# ATSEC62 Translocation protein SEC62 in Arabidopsis thaliana

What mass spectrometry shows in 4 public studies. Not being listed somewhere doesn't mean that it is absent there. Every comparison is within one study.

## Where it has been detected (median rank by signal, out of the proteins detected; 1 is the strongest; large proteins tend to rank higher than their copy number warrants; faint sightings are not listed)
* whole plant [rank 3600 of 10000 (1 study)]
* mature pollen [rank 2600 of 3700 (1 study)]
* seed [rank 4000 of 7800 (1 study)]

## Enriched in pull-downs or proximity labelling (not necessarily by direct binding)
* CASP1-TurboID vs cytosolic TurboID [streptavidin pull-downs from roots of Arabidopsis thaliana seedlings fed biotin]: quantified only in CASP1-TurboID (n=3)
* CASP1-TurboID vs plasma membrane TurboID (SYP122) [streptavidin pull-downs from roots of Arabidopsis thaliana seedlings fed biotin]: quantified only in CASP1-TurboID (n=3)